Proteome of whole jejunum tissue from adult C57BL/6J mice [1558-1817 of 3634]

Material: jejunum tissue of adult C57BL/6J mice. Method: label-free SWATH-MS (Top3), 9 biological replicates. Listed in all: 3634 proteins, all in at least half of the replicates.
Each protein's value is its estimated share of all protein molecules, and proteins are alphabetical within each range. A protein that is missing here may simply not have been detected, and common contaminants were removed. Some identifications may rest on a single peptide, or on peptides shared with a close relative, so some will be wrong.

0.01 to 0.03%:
gene_name	accession
Aamdc	Q8R0P4
Acad11	Q80XL6
Acad8	Q9D7B6
Acot8	P58137
Acss2	Q9QXG4
Agpat2	Q8K3K7
Aimp2	Q8R010
Alg5	Q9DB25
Alyref	O08583
Ano6	Q6P9J9
Ap1g2	O88512
Apoo	Q9DCZ4
Apool	Q78IK4
Aqp1	Q02013
Arl8b	Q9CQW2
Armc10	Q9D0L7
Arpc5l	Q9D898
Atp13a1	Q9EPE9
Atp7a	Q64430
Atxn2l	Q7TQH0
Atxn7l3b	Q3UD01
Auh	Q9JLZ3
Bag6	Q9Z1R2
Bax	Q07813
Bclaf1	Q8K019
Ca2	P00920
Cacna1s	Q02789
Capg	P24452
Carhsp1	Q9CR86
Cars1	Q9ER72
Casp3	P70677
Casp8	O89110
Cbr4	Q91VT4
Cbx5	Q61686
Ccar1	Q8CH18
Ccdc171	E9Q1U1
Cdc42bpb	Q7TT50
Cdc5l	Q6A068
Cdk1	P11440
Cdv3	Q4VAA2
Ceacam1	P31809
Chga	P26339
Chgb	P16014
Chmp4b	Q9D8B3
Cisd3	B1AR13
Ckap4	Q8BMK4
Clic4	Q9QYB1
Clptm1	Q8VBZ3
Coasy	Q9DBL7
Cpne1	Q8C166
Cpox	P36552
Cpsf6	Q6NVF9
Crk	Q64010
Crot	Q9DC50
Ctnnbl1	Q9CWL8
Ctss	O70370
Cul1	Q9WTX6
Cyp2c55	Q9D816
Cyp2s1	Q9DBX6
Cyp4b1	Q64462
Cyp4f14	Q9EP75
Dbnl	Q62418
Dbt	P53395
Dcps	Q9DAR7
Ddi2	A2ADY9
Ddx19a	Q61655
Ddx3x	Q62167
Ddx42	Q810A7
Ddx47	Q9CWX9
Dglucy	Q8BH86
Dpm1	O70152
Dpyd	Q8CHR6
Dsc2	P55292
Dusp3	Q9D7X3
Dync1li2	Q6PDL0
Ebp	P70245
Efl1	Q8C0D5
Eif3k	Q9DBZ5
Emd	O08579
Endog	O08600
Eps8	Q08509
Ero1a	Q8R180
Ewsr1	Q61545
Exosc8	Q9D753
Fam234a	Q8C0Z1
Fbp1	Q9QXD6
Fis1	Q9CQ92
Fuca1	Q99LJ1
Gcg	P55095
Gfm1	Q8K0D5
Ggt1	Q60928
Gipc2	Q9Z2H7
Gk	Q64516
Glyr1	Q922P9
Gnl3	Q8CI11
Gstm5	P48774
Hacd3	Q8K2C9
Hdac1	O09106
Heph	Q9Z0Z4
Hibadh	Q99L13
Hk2	O08528
Hmga1	P17095
Hmgb3	O54879
Hmgcs2	P54869
Hmgn5	Q9JL35
Hnrnpdl	Q9Z130
Hnrnpll	Q921F4
Hpcal1	P62748
Idi1	P58044
Ik	Q9Z1M8
Ipo4	Q8VI75
Irgm1	Q60766
Itga1	Q3V3R4
Itga2	Q62469
Itga6	Q61739
Kng1	O08677
Larp4	Q8BWW4
Lclat1	Q3UN02
Lsm2	O35900
Lsm4	Q9QXA5
Lss	Q8BLN5
Lypla2	Q9WTL7
Macroh2a2	Q8CCK0
Map2k1	P31938
Mccc1	Q99MR8
Mccc2	Q3ULD5
Mical1	Q8VDP3
Mpc2	Q9D023
Mpdu1	Q9R0Q9
Mpi	Q924M7
Mrpl11	Q9CQF0
Mrpl13	Q9D1P0
Mrpl18	Q9CQL5
Mrpl2	Q9D773
Mrpl49	Q9CQ40
Mrto4	Q9D0I8
Mtdh	Q80WJ7
Myef2	Q8C854
Myo18a	Q9JMH9
Myof	Q69ZN7
Naprt	Q8CC86
Naxd	Q9CZ42
Naxe	Q8K4Z3
Ndufa11	Q9D8B4
Ndufb1	P0DN34
Ndufb3	Q9CQZ6
Ndufs6	P52503
Nedd4	P46935
Nedd8	P29595
Neu1	O35657
Nfkb1	P25799
Niban2	Q8R1F1
Nif3l1	Q9EQ80
Nipsnap3b	Q9CQE1
Nit2	Q9JHW2
Nlrp6	Q91WS2
Nop2	Q922K7
Npc1l1	Q6T3U4
Nsdhl	Q9R1J0
Nudcd1	Q6PIP5
Nup155	Q99P88
Nup160	Q9Z0W3
Nup98	Q6PFD9
Pafah1b2	Q61206
Pak1ip1	Q9DCE5
Parp1	P11103
Pdia5	Q921X9
Pecr	Q99MZ7
Pgrmc2	Q80UU9
Phpt1	Q9DAK9
Pitrm1	Q8K411
Plp2	Q9R1Q7
Plrg1	Q922V4
Pml	Q60953
Pmpca	Q9DC61
Poldip2	Q91VA6
Polr2e	Q80UW8
Pon3	Q62087
Ppih	Q9D868
Ppil1	Q9D0W5
Ppme1	Q8BVQ5
Ppp4c	P97470
Preb	Q9WUQ2
Prkaa1	Q5EG47
Prkar1a	Q9DBC7
Psmc5	P62196
Psme3	P61290
Ptgs1	P22437
Qsox1	Q8BND5
Ranbp3	Q9CT10
Rbbp4	Q60972
Rbbp7	Q60973
Rbm8a	Q9CWZ3
Rdh11	Q9QYF1
Rfc4	Q99J62
Rfk	Q8CFV9
Rida	P52760
Rpia	P47968
Rps27	Q6ZWU9
Rsl1d1	Q8BVY0
Scrn2	Q8VCA8
Sdf2l1	Q9ESP1
Sdhc	Q9CZB0
Sephs1	Q8BH69
Serhl	Q9EPB5
Sf3a2	Q62203
Sf3b6	P59708
Sgpl1	Q8R0X7
Slc25a22	Q9D6M3
Slc2a2	P14246
Smc4	Q8CG47
Smu1	Q3UKJ7
Snx12	O70493
Sparc	P07214
Srp9	P49962
Ssbp1	Q9CYR0
Ssr3	Q9DCF9
St14	P56677
Stard10	Q9JMD3
Stx12	Q9ER00
Stx7	O70439
Stxbp3	Q60770
Sult2b1	O35400
Sumo1	P63166
Supt16h	Q920B9
Supt5h	O55201
Sypl1	O09117
Tecr	Q9CY27
Tial1	P70318
Tmco1	Q921L3
Tmed5	Q9CXE7
Tmed9	Q99KF1
Tmem43	Q9DBS1
Tmt1b	Q9DD20
Tnks1bp1	P58871
Tomm22	Q9CPQ3
Tomm34	Q9CYG7
Top2b	Q64511
Tor1aip2	Q8BYU6
Tpp1	O89023
Trappc3	O55013
Trim14	Q8BVW3
Trnt1	Q8K1J6
Tsfm	Q9CZR8
Ttll12	Q3UDE2
Ubap2l	Q80X50
Ube2k	P61087
Ubtf	P25976
Ufl1	Q8CCJ3
Umps	P13439
Upp1	P52624
Vbp1	P61759
Vps26b	Q8C0E2
Vti1b	O88384
Wasl	Q91YD9
Xirp2	Q4U4S6
Xpo5	Q924C1
Xrcc5	P27641
Ybx3	Q9JKB3
Yme1l1	O88967